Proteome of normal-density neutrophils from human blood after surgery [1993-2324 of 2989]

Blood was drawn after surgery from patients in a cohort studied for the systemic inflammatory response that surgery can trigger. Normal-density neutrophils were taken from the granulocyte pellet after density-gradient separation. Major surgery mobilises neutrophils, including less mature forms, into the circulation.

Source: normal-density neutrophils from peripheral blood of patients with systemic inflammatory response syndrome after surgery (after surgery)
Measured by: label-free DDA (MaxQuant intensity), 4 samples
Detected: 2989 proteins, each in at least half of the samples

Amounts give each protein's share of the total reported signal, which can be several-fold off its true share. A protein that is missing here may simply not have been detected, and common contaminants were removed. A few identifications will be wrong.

26S proteasome non-ATPase regulatory subunit 4 (PSMD4): 14 ppm, seen in 3 of 4; Kinectin (KTN1): 14 ppm; Ribonuclease H2 subunit A (RNASEH2A): 14 ppm; Arginyl-tRNA--protein transferase 1 (ATE1): 14 ppm; Cytochrome c1, heme protein, mitochondrial (CYC1): 14 ppm, seen in 3 of 4; Protein transport protein Sec61 subunit beta (SEC61B): 14 ppm; Prothymosin alpha (PTMA): 14 ppm; Ragulator complex protein LAMTOR4 (LAMTOR4): 14 ppm, seen in 2 of 4; 1-phosphatidylinositol 4,5-bisphosphate phosphodiesterase eta-1 (PLCH1): 14 ppm; Cytochrome c oxidase subunit NDUFA4 (NDUFA4): 14 ppm, seen in 2 of 4; Tetratricopeptide repeat protein 38 (TTC38): 14 ppm, seen in 3 of 4; Thimet oligopeptidase (THOP1): 14 ppm; Erbin (ERBIN): 14 ppm; COP9 signalosome complex subunit 8 (COPS8): 14 ppm.
Protein LYRIC (MTDH): 14 ppm; Golgi-specific brefeldin A-resistance guanine nucleotide exchange factor 1 (GBF1): 14 ppm; Glutamine amidotransferase-like class 1 domain-containing protein 3, mitochondrial (GATD3): 14 ppm; La-related protein 1 (LARP1): 14 ppm, seen in 3 of 4; Proteasomal ubiquitin receptor ADRM1 (ADRM1): 14 ppm, seen in 3 of 4; N-acylneuraminate cytidylyltransferase (CMAS): 14 ppm; Dynein light chain Tctex-type 1 (DYNLT1): 14 ppm; Mitochondrial amidoxime-reducing component 1 (MTARC1): 14 ppm, seen in 3 of 4; Coiled-coil domain-containing protein 93 (CCDC93): 13 ppm; Regulator of G-protein signaling 3 (RGS3): 13 ppm, seen in 2 of 4; TBC1 domain family member 9B (TBC1D9B): 13 ppm; tRNA N6-adenosine threonylcarbamoyltransferase (OSGEP): 13 ppm; Pyridoxine-5'-phosphate oxidase (PNPO): 13 ppm, seen in 3 of 4; Protein PRRC1 (PRRC1): 13 ppm.
Phospholipid hydroperoxide glutathione peroxidase GPX4 (GPX4): 13 ppm, seen in 3 of 4; Ral GTPase-activating protein subunit alpha-2 (RALGAPA2): 13 ppm; Isochorismatase domain-containing protein 1 (ISOC1): 13 ppm, seen in 3 of 4; Peptidyl-prolyl cis-trans isomerase FKBP4 (FKBP4): 13 ppm; Ubiquitin recognition factor in ER-associated degradation protein 1 (UFD1): 13 ppm; Protein transport protein Sec24D (SEC24D): 13 ppm; SUMO-activating enzyme subunit 1 (SAE1): 13 ppm; Large ribosomal subunit protein uL16 (RPL10): 13 ppm; PX domain-containing protein kinase-like protein (PXK): 13 ppm; Serine/threonine-protein phosphatase 4 regulatory subunit 1 (PPP4R1): 13 ppm; Cell surface hyaluronidase CEMIP2 (CEMIP2): 13 ppm, seen in 3 of 4; DENN domain-containing protein 3 (DENND3): 13 ppm; Golgi apparatus protein 1 (GLG1): 13 ppm; 26S proteasome non-ATPase regulatory subunit 8 (PSMD8): 13 ppm.
Disco-interacting protein 2 homolog B (DIP2B): 13 ppm, seen in 3 of 4; U6 snRNA-associated Sm-like protein LSm1 (LSM1): 13 ppm; Casein kinase II subunit alpha' (CSNK2A2): 13 ppm; Superkiller complex protein 3 (SKIC3): 13 ppm; COMM domain-containing protein 9 (COMMD9): 13 ppm; Transcription elongation factor A protein-like 3 (TCEAL3): 13 ppm; Thiol S-methyltransferase TMT1B (TMT1B): 13 ppm, seen in 3 of 4; Vacuolar protein sorting-associated protein 53 homolog (VPS53): 13 ppm, seen in 3 of 4; Thiosulfate sulfurtransferase (TST): 13 ppm; Phospholipase A-2-activating protein (PLAA): 13 ppm; Protein polybromo-1 (PBRM1): 13 ppm; Armadillo-like helical domain-containing protein 3 (ARMH3): 13 ppm; Developmentally-regulated GTP-binding protein 2 (DRG2): 13 ppm; Cleavage and polyadenylation specificity factor subunit 1 (CPSF1): 13 ppm.
EKC/KEOPS complex subunit TP53RK (TP53RK): 13 ppm; Dr1-associated corepressor (DRAP1): 13 ppm; Biorientation of chromosomes in cell division protein 1-like 1 (BOD1L1): 13 ppm; Cyclin-dependent kinase 9 (CDK9): 13 ppm, seen in 3 of 4; Vacuolar protein sorting-associated protein 33B (VPS33B): 13 ppm, seen in 3 of 4; Histone deacetylase 2 (HDAC2): 13 ppm, seen in 3 of 4; Serine/arginine repetitive matrix protein 2 (SRRM2): 13 ppm; GPI-anchor transamidase (PIGK): 13 ppm; Beta/gamma crystallin domain-containing protein 1 (CRYBG1): 13 ppm, seen in 3 of 4; AT-rich interactive domain-containing protein 1A (ARID1A): 13 ppm; Large ribosomal subunit protein uL23 (RPL23A): 12 ppm, seen in 3 of 4; DNA primase large subunit (PRIM2): 12 ppm, seen in 3 of 4; COMM domain-containing protein 3 (COMMD3): 12 ppm; NADH dehydrogenase [ubiquinone] 1 beta subcomplex subunit 8, mitochondrial (NDUFB8): 12 ppm.
17S U2 SnRNP complex component HTATSF1 (HTATSF1): 12 ppm; Lysosome membrane protein 2 (SCARB2): 12 ppm; Zinc finger protein 384 (ZNF384): 12 ppm; Saccharopine dehydrogenase-like oxidoreductase (SCCPDH): 12 ppm; Beta-actin-like protein 2 (ACTBL2): 12 ppm, seen in 3 of 4; Deaminated glutathione amidase (NIT1): 12 ppm, seen in 3 of 4; Crooked neck-like protein 1 (CRNKL1): 12 ppm, seen in 3 of 4; Phosphoinositide 3-kinase regulatory subunit 4 (PIK3R4): 12 ppm, seen in 3 of 4; Cullin-4A (CUL4A): 12 ppm; NADH dehydrogenase [ubiquinone] flavoprotein 2, mitochondrial (NDUFV2): 12 ppm, seen in 3 of 4; c-Myc-binding protein (MYCBP): 12 ppm; Rab3 GTPase-activating protein non-catalytic subunit (RAB3GAP2): 12 ppm; Hemoglobin subunit beta (HBB): 12 ppm, seen in 3 of 4; Trafficking protein particle complex subunit 6B (TRAPPC6B): 12 ppm.
THO complex subunit 2 (THOC2): 12 ppm; DNA-binding protein Ikaros (IKZF1): 12 ppm, seen in 3 of 4; Oxysterol-binding protein 1 (OSBP): 12 ppm; NEDD4-binding protein 1 (N4BP1): 12 ppm; Secernin-1 (SCRN1): 12 ppm; NEDD8-activating enzyme E1 catalytic subunit (UBA3): 12 ppm; Charged multivesicular body protein 4a (CHMP4A): 12 ppm; Serine/threonine-protein kinase Nek7 (NEK7): 12 ppm, seen in 2 of 4; Lysosomal acid glucosylceramidase (GBA1): 12 ppm; Echinoderm microtubule-associated protein-like 3 (EML3): 12 ppm; Procollagen galactosyltransferase 1 (COLGALT1): 12 ppm; Exocyst complex component 6 (EXOC6): 12 ppm, seen in 3 of 4; WD repeat and FYVE domain-containing protein 3 (WDFY3): 12 ppm; Translation machinery-associated protein 7 (TMA7): 12 ppm, seen in 2 of 4.
Glutamine--fructose-6-phosphate aminotransferase [isomerizing] 1 (GFPT1): 12 ppm; E3 ubiquitin-protein ligase DZIP3 (DZIP3): 12 ppm, seen in 2 of 4; Cullin-5 (CUL5): 12 ppm, seen in 2 of 4; U2 small nuclear ribonucleoprotein B'' (SNRPB2): 12 ppm; Influenza virus NS1A-binding protein (IVNS1ABP): 12 ppm; Gamma-interferon-inducible lysosomal thiol reductase (IFI30): 12 ppm; RNA-binding protein 3 (RBM3): 12 ppm; Ribosome biogenesis protein BRX1 homolog (BRIX1): 12 ppm, seen in 3 of 4; eIF5-mimic protein 1 (BZW2): 12 ppm, seen in 3 of 4; 3'(2'),5'-bisphosphate nucleotidase 1 (BPNT1): 12 ppm; Pyridoxal-dependent decarboxylase domain-containing protein 1 (PDXDC1/PDXDC2P): 12 ppm, seen in 3 of 4; Interleukin-17 receptor A (IL17RA): 12 ppm; Protein SON (SON): 12 ppm; Adenosine 5'-monophosphoramidase HINT3 (HINT3): 12 ppm.
Galectin-9 (LGALS9): 11 ppm; Secretory carrier-associated membrane protein 1 (SCAMP1): 11 ppm, seen in 3 of 4; Superkiller complex protein 8 (SKIC8): 11 ppm, seen in 3 of 4; Sterile alpha motif domain-containing protein 9 (SAMD9): 11 ppm; Translocation protein SEC62 (SEC62): 11 ppm, seen in 3 of 4; Myb-binding protein 1A (MYBBP1A): 11 ppm; Interferon-induced protein with tetratricopeptide repeats 3 (IFIT3): 11 ppm; Serine/threonine-protein kinase 38-like (STK38L): 11 ppm, seen in 3 of 4; Tumor protein p53-inducible protein 11 (TP53I11): 11 ppm, seen in 2 of 4; PAT complex subunit CCDC47 (CCDC47): 11 ppm; Guanylate kinase (GUK1): 11 ppm; Protein MIX23 (MIX23): 11 ppm, seen in 3 of 4; Armadillo repeat-containing protein 8 (ARMC8): 11 ppm; Trafficking protein particle complex subunit 5 (TRAPPC5): 11 ppm, seen in 3 of 4.
Heparan-alpha-glucosaminide N-acetyltransferase (HGSNAT): 11 ppm; TBC1 domain family member 1 (TBC1D1): 11 ppm; Torsin-2A (TOR2A): 11 ppm; Serine/threonine-protein kinase 24 (STK24): 11 ppm; L-xylulose reductase (DCXR): 11 ppm; Phosphoribosyl pyrophosphate synthase-associated protein 2 (PRPSAP2): 11 ppm, seen in 3 of 4; Tumor necrosis factor receptor superfamily member 1A (TNFRSF1A): 11 ppm; Protein FAM114A2 (FAM114A2): 11 ppm; Four and a half LIM domains protein 3 (FHL3): 11 ppm, seen in 3 of 4; Geranylgeranyl transferase type-1 subunit beta (PGGT1B): 11 ppm; Glycerophosphocholine phosphodiesterase GPCPD1 (GPCPD1): 11 ppm, seen in 3 of 4; Transmembrane channel-like protein 8 (TMC8): 11 ppm; Putative heat shock protein HSP 90-beta 2 (HSP90AB2P): 11 ppm, seen in 3 of 4; Serine/threonine-protein kinase B-raf (BRAF/RAF1): 11 ppm, seen in 3 of 4.
ATP synthase peripheral stalk subunit F6, mitochondrial (ATP5PF): 11 ppm; NADH-ubiquinone oxidoreductase 75 kDa subunit, mitochondrial (NDUFS1): 11 ppm; NADH dehydrogenase [ubiquinone] 1 beta subcomplex subunit 4 (NDUFB4): 11 ppm; Torsin-4A (TOR4A): 11 ppm; Nardilysin (NRDC): 11 ppm; NAD-dependent protein deacetylase sirtuin-2 (SIRT2): 11 ppm; Spermine synthase (SMS): 11 ppm; Importin-8 (IPO8): 11 ppm, seen in 3 of 4; Very long chain fatty acid elongase 5 (ELOVL5): 11 ppm, seen in 2 of 4; Ribonuclease H2 subunit C (RNASEH2C): 11 ppm; Protein adenylyltransferase SelO, mitochondrial (SELENOO): 11 ppm, seen in 2 of 4; Dual specificity protein phosphatase 23 (DUSP23): 11 ppm, seen in 2 of 4; Alpha-2-macroglobulin receptor-associated protein (LRPAP1): 11 ppm; Engulfment and cell motility protein 2 (ELMO2): 11 ppm.
Granulocyte-macrophage colony-stimulating factor receptor subunit alpha (CSF2RA): 11 ppm; Cell division cycle 5-like protein (CDC5L): 11 ppm, seen in 3 of 4; SLC35A4 upstream open reading frame protein (SLC35A4): 11 ppm; Cullin-1 (CUL1): 11 ppm, seen in 3 of 4; C-Maf-inducing protein (CMIP): 11 ppm, seen in 3 of 4; Putative uncharacterized protein MYH16 (MYH16): 11 ppm; Plasma membrane calcium-transporting ATPase 4 (ATP2B4/ATP2B1): 11 ppm; Mesoderm induction early response protein 1 (MIER1): 11 ppm, seen in 3 of 4; Golgi reassembly-stacking protein 2 (GORASP2): 11 ppm; Exportin-6 (XPO6): 11 ppm; Interferon-stimulated gene 20 kDa protein (ISG20): 11 ppm, seen in 3 of 4; C-type lectin domain family 4 member E (CLEC4E): 11 ppm; Oxysterol-binding protein-related protein 9 (OSBPL9): 11 ppm; Inositol 1,4,5-trisphosphate-gated calcium channel ITPR2 (ITPR2): 11 ppm.
Plastin-3 (PLS3): 11 ppm, seen in 2 of 4; SCY1-like protein 2 (SCYL2): 10 ppm; Vacuolar protein sorting-associated protein 37A (VPS37A): 10 ppm; Proteasome inhibitor PI31 subunit (PSMF1): 10 ppm, seen in 3 of 4; Ras GTPase-activating protein-binding protein 1 (G3BP1): 10 ppm; Double-stranded RNA-binding protein Staufen homolog 2 (STAU2): 10 ppm, seen in 2 of 4; Acetyl-coenzyme A synthetase, cytoplasmic (ACSS2): 10 ppm; MMS19 nucleotide excision repair protein homolog (MMS19): 10 ppm, seen in 3 of 4; Protein canopy homolog 2 (CNPY2): 10 ppm; Cytosolic iron-sulfur assembly component 2A (CIAO2A): 10 ppm, seen in 3 of 4; NAD(P)H-hydrate epimerase (NAXE): 10 ppm; Myeloid differentiation primary response protein MyD88 (MYD88): 10 ppm; Protein mono-ADP-ribosyltransferase PARP14 (PARP14): 10 ppm, seen in 3 of 4; Ataxin-3 (ATXN3): 10 ppm.
Chromobox protein homolog 1 (CBX1): 10 ppm; Trafficking protein particle complex subunit 12 (TRAPPC12): 10 ppm; Nuclear pore complex protein Nup88 (NUP88): 10 ppm; WD repeat-containing protein 26 (WDR26): 10 ppm; Protein pelota homolog (PELO): 10 ppm, seen in 2 of 4; FAS-associated death domain protein (FADD): 10 ppm, seen in 3 of 4; NADH dehydrogenase [ubiquinone] 1 alpha subcomplex subunit 9, mitochondrial (NDUFA9): 10 ppm, seen in 2 of 4; Lymphocyte antigen 75 (LY75): 10 ppm; Nuclear receptor-binding factor 2 (NRBF2): 10 ppm; Ribosomal protein S6 kinase alpha-2 (RPS6KA2): 9.9 ppm, seen in 3 of 4; Plastin-1 (PLS1): 9.9 ppm, seen in 2 of 4; RRM domain-containing protein (M0QYT0): 9.9 ppm; Tyrosine-protein phosphatase non-receptor type 23 (PTPN23): 9.9 ppm, seen in 3 of 4; Eukaryotic translation initiation factor 4 gamma 3 (EIF4G3): 9.9 ppm, seen in 3 of 4.
BRI3-binding protein (BRI3BP): 9.9 ppm, seen in 2 of 4; TRAF3-interacting JNK-activating modulator (TRAF3IP3): 9.9 ppm, seen in 3 of 4; Toll-interacting protein (TOLLIP): 9.9 ppm, seen in 3 of 4; TBC1 domain family member 15 (TBC1D15): 9.8 ppm; Cysteine-rich secretory protein LCCL domain-containing 2 (CRISPLD2): 9.7 ppm, seen in 3 of 4; Antiviral innate immune response receptor RIG-I (RIGI): 9.7 ppm; Protein argonaute-2 (AGO2): 9.7 ppm; Rho guanine nucleotide exchange factor 7 (ARHGEF7): 9.7 ppm; Ethanolamine-phosphate cytidylyltransferase (PCYT2): 9.7 ppm, seen in 3 of 4; Large ribosomal subunit protein eL33 (RPL35A): 9.7 ppm, seen in 2 of 4; RNA-binding protein 4 (RBM4/RBM4B): 9.7 ppm, seen in 3 of 4; Hydroxymethylglutaryl-CoA lyase, mitochondrial (HMGCL): 9.7 ppm; AP-2 complex subunit alpha-2 (AP2A2): 9.7 ppm, seen in 3 of 4; mRNA export factor RAE1 (RAE1): 9.7 ppm.
Splicing factor 3B subunit 5 (SF3B5): 9.6 ppm; Serine/threonine-protein phosphatase 4 catalytic subunit (PPP4C): 9.6 ppm, seen in 3 of 4; NADH dehydrogenase [ubiquinone] iron-sulfur protein 2, mitochondrial (NDUFS2): 9.6 ppm, seen in 3 of 4; Histone-binding protein RBBP7 (RBBP7): 9.6 ppm; NADH dehydrogenase [ubiquinone] 1 beta subcomplex subunit 10 (NDUFB10): 9.6 ppm, seen in 3 of 4; CGG triplet repeat-binding protein 1 (CGGBP1): 9.6 ppm, seen in 3 of 4; Histone acetyltransferase p300 (EP300): 9.6 ppm, seen in 3 of 4; RNA-binding motif, single-stranded-interacting protein 1 (RBMS1/RBMS3): 9.6 ppm; Serine palmitoyltransferase 2 (SPTLC2): 9.6 ppm; DNA repair protein XRCC4 (XRCC4): 9.5 ppm; RAC-beta serine/threonine-protein kinase (AKT2): 9.5 ppm, seen in 3 of 4; EH domain-binding protein 1-like protein 1 (EHBP1L1): 9.5 ppm; Alpha-1-acid glycoprotein 2 (ORM2): 9.5 ppm, seen in 3 of 4; NFX1-type zinc finger-containing protein 1 (ZNFX1): 9.5 ppm.
Signal recognition particle subunit SRP72 (SRP72): 9.4 ppm; Protein furry homolog-like (FRYL): 9.4 ppm; Vesicle transport through interaction with t-SNAREs homolog 1B (VTI1B): 9.3 ppm, seen in 3 of 4; Antigen peptide transporter 1 (TAP1): 9.3 ppm; Rab3 GTPase-activating protein catalytic subunit (RAB3GAP1): 9.3 ppm, seen in 3 of 4; Immunoglobulin heavy constant alpha 1 (IGHA1/IGHA2): 9.3 ppm, seen in 3 of 4; MAP kinase-activated protein kinase 2 (MAPKAPK2): 9.3 ppm, seen in 2 of 4; GH3 domain-containing protein (GHDC): 9.3 ppm, seen in 3 of 4; Proto-oncogene c-Rel (REL): 9.3 ppm; Palmitoyl-protein thioesterase ABHD10, mitochondrial (ABHD10): 9.2 ppm, seen in 3 of 4; Spermatogenesis-defective protein 39 homolog (VIPAS39): 9.2 ppm; E3 ubiquitin-protein ligase NEDD4 (NEDD4): 9.2 ppm; Vacuolar protein sorting-associated protein 51 homolog (VPS51): 9.2 ppm; Trafficking protein particle complex subunit 11 (TRAPPC11): 9.2 ppm.
Double-strand break repair protein MRE11 (MRE11): 9.2 ppm; CDGSH iron-sulfur domain-containing protein 2 (CISD2): 9.1 ppm, seen in 3 of 4; TATA-binding protein-associated factor 172 (BTAF1): 9.1 ppm, seen in 2 of 4; Apolipoprotein A-I (APOA1): 9.1 ppm; Selenide, water dikinase 2 (SEPHS2): 9 ppm; Leucyl-cystinyl aminopeptidase (LNPEP): 9 ppm; AP2-associated protein kinase 1 (AAK1): 9 ppm; Protein deacetylase HDAC6 (HDAC6): 9 ppm; Ribonuclease H2 subunit B (RNASEH2B): 9 ppm; Diphosphoinositol polyphosphate phosphohydrolase 2 (NUDT4): 9 ppm, seen in 3 of 4; RNA-binding protein FXR1 (FXR1): 9 ppm; Solute carrier family 2, facilitated glucose transporter member 5 (SLC2A5): 9 ppm, seen in 3 of 4; E3 ubiquitin-protein ligase HECTD3 (HECTD3): 9 ppm; Frataxin, mitochondrial (FXN): 8.9 ppm.
Ubiquitin thioesterase otulin (OTULIN): 8.9 ppm; Calcineurin subunit B type 1 (PPP3R1): 8.9 ppm, seen in 3 of 4; Pre-mRNA-splicing factor ATP-dependent RNA helicase PRP16 (DHX38): 8.9 ppm; Oxoeicosanoid receptor 1 (OXER1): 8.9 ppm; Prefoldin subunit 6 (PFDN6): 8.9 ppm, seen in 2 of 4; Non-histone chromosomal protein HMG-14 (HMGN1): 8.9 ppm; Protein spinster homolog 1 (SPNS1): 8.9 ppm, seen in 3 of 4; AH receptor-interacting protein (AIP): 8.8 ppm; Phosphomannomutase 2 (PMM2): 8.8 ppm; SWI/SNF-related matrix-associated actin-dependent regulator of chromatin subfamily E member 1 (SMARCE1): 8.7 ppm; Eukaryotic translation elongation factor 1 epsilon-1 (EEF1E1): 8.7 ppm, seen in 2 of 4; 5'-nucleotidase domain-containing protein 1 (NT5DC1): 8.7 ppm; Trafficking protein particle complex subunit 9 (TRAPPC9): 8.7 ppm, seen in 3 of 4; Gap junction alpha-8 protein (GJA8): 8.7 ppm, seen in 2 of 4.
GPI-anchor transamidase component PIGU (PIGU): 8.7 ppm, seen in 3 of 4; Rab GTPase-activating protein 1 (RABGAP1): 8.7 ppm; Guanine nucleotide-binding protein-like 1 (GNL1): 8.7 ppm, seen in 2 of 4; Rap1 GTPase-GDP dissociation stimulator 1 (RAP1GDS1): 8.7 ppm, seen in 3 of 4; Vacuolar protein sorting-associated protein 37C (VPS37C): 8.7 ppm, seen in 3 of 4; Geranylgeranyl transferase type-2 subunit alpha (RABGGTA): 8.6 ppm, seen in 3 of 4; Immunoglobulin-binding protein 1 (IGBP1): 8.6 ppm; TBC1 domain family member 10B (TBC1D10B): 8.6 ppm; Monoglyceride lipase (MGLL): 8.6 ppm, seen in 3 of 4; Tissue alpha-L-fucosidase (FUCA1): 8.6 ppm, seen in 2 of 4; Nuclear pore complex protein Nup133 (NUP133): 8.6 ppm; Calcium uptake protein 1, mitochondrial (MICU1): 8.6 ppm, seen in 3 of 4; TRIO and F-actin-binding protein (TRIOBP): 8.6 ppm; Gamma-tubulin complex component 2 (TUBGCP2): 8.6 ppm, seen in 3 of 4.
Protein RER1 (RER1): 8.6 ppm; Mitochondrial Rho GTPase 1 (RHOT1): 8.6 ppm, seen in 3 of 4; Nuclear factor NF-kappa-B p100 subunit (NFKB2): 8.6 ppm; Fatty acid CoA ligase Acsl3 (ACSL3): 8.6 ppm; Protein phosphatase 1G (PPM1G): 8.6 ppm, seen in 3 of 4; Alpha-N-acetylgalactosaminidase (NAGA): 8.5 ppm; Queuosine 5'-phosphate N-glycosylase/hydrolase (QNG1): 8.5 ppm, seen in 3 of 4; Acyl-coenzyme A thioesterase 9, mitochondrial (ACOT9): 8.5 ppm; Ubiquitin conjugation factor E4 A (UBE4A): 8.5 ppm, seen in 3 of 4; Phosphatidylinositol-3,5-bisphosphate 3-phosphatase MTMR14 (MTMR14): 8.5 ppm, seen in 3 of 4; N-alpha-acetyltransferase 10 (NAA10): 8.5 ppm; Intraflagellar transport protein 27 homolog (IFT27): 8.4 ppm, seen in 3 of 4; Negative elongation factor B (NELFB): 8.4 ppm; Nuclear autoantigenic sperm protein (NASP): 8.4 ppm.
Secernin-2 (SCRN2): 8.4 ppm, seen in 3 of 4; Cytosolic Fe-S cluster assembly factor NUBP1 (NUBP1): 8.4 ppm, seen in 3 of 4; GTP:AMP phosphotransferase AK3, mitochondrial (AK3): 8.3 ppm; EARP and GARP complex-interacting protein 1 (EIPR1): 8.3 ppm; Small ubiquitin-related modifier 1 (SUMO1): 8.3 ppm, seen in 3 of 4; Spartin (SPART): 8.3 ppm; Membrane-spanning 4-domains subfamily A member 3 (MS4A3): 8.3 ppm; DNA mismatch repair protein Msh6 (MSH6): 8.3 ppm; Complex I assembly factor ACAD9, mitochondrial (ACAD9): 8.3 ppm; Calcineurin B homologous protein 3 (TESC): 8.3 ppm; Protein phosphatase inhibitor 2 (PPP1R2/PPP1R2B): 8.2 ppm; Protein arginine N-methyltransferase 5 (PRMT5): 8.2 ppm; CLIP-associating protein 2 (CLASP2): 8.2 ppm; Quinone oxidoreductase-like protein 1 (CRYZL1): 8.2 ppm.
Cleavage stimulation factor subunit 2 (CSTF2/CSTF2T): 8.2 ppm; Chondroitin sulfate N-acetylgalactosaminyltransferase 2 (CSGALNACT2): 8.2 ppm, seen in 3 of 4; Tubulin alpha-1A chain (TUBA1A/TUBA3E): 8.2 ppm, seen in 2 of 4; Pleiotropic regulator 1 (PLRG1): 8.2 ppm, seen in 3 of 4; Leucine-rich repeat-containing protein 59 (LRRC59): 8.2 ppm, seen in 3 of 4; Serine/threonine-protein kinase PRP4 homolog (PRP4K): 8.1 ppm, seen in 3 of 4; Spermidine synthase (SRM): 8.1 ppm, seen in 3 of 4; Glucose 1,6-bisphosphate synthase (PGM2L1): 8.1 ppm; WD repeat-containing protein 44 (WDR44): 8.1 ppm, seen in 3 of 4; Ferritin heavy chain (FTH1): 8.1 ppm, seen in 2 of 4; Solute carrier family 15 member 4 (SLC15A4): 8.1 ppm, seen in 2 of 4; Elongation factor-like GTPase 1 (EFL1): 8.1 ppm, seen in 3 of 4; Mth938 domain-containing protein (AAMDC): 8 ppm, seen in 3 of 4; Paired immunoglobulin-like type 2 receptor alpha (PILRA): 7.9 ppm, seen in 3 of 4.
Nuclear distribution protein nudE homolog 1 (NDE1/NDEL1): 7.9 ppm; Exosome complex exonuclease RRP44 (DIS3): 7.9 ppm; Beta-1,4-galactosyltransferase 1 (B4GALT1): 7.9 ppm; Actin-related protein 2/3 complex subunit 5-like protein (ARPC5L): 7.8 ppm, seen in 2 of 4; Leucine carboxyl methyltransferase 1 (LCMT1): 7.8 ppm, seen in 3 of 4; Probable ATP-dependent RNA helicase DDX23 (DDX23): 7.8 ppm, seen in 3 of 4; Guanine nucleotide exchange factor MSS4 (RABIF): 7.8 ppm, seen in 3 of 4; NudC domain-containing protein 2 (NUDCD2): 7.7 ppm; Pre-mRNA-processing factor 17 (CDC40): 7.7 ppm; Toll-like receptor 8 (TLR8): 7.7 ppm.